PLEKHO2 – Uncharacterized protein in Sus scrofa [A0A5G2R3Q3]

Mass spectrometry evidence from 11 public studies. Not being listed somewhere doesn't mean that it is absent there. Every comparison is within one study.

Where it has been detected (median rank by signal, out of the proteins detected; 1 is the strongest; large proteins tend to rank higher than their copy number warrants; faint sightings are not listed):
• distal colon  #930 of 3200 (1 study)
• proximal colon  #1100 of 3500 (1 study)
• airway leukocytes  #1200 of 2400 (1 study)
• lung lower lobe  #1500 of 3200 (1 study)
• lung  #1800 of 4600 (1 study)
• peripheral blood mononuclear cells  #1600 of 2800 (1 study)
• cecum  #1800 of 3500 (1 study)
• left atrium  #2200 of 5200 (1 study)
• lung upper lobe  #1700 of 2900 (1 study)
• lung  #2700 of 6100 (1 study)
• right atrium  #2500 of 5200 (1 study)
• right ventricle  #2600 of 5000 (1 study)
• endometrium  #2700 of 5100 (1 study)
• jejunum  #2300 of 3500 (1 study)
• heart left ventricle  #2300 of 3500 (1 study)
• left ventricle  #2800 of 5000 (1 study)
• longissimus dorsi muscle  #2900 of 5100 (1 study)
• caudate nucleus  #3200 of 5100 (1 study)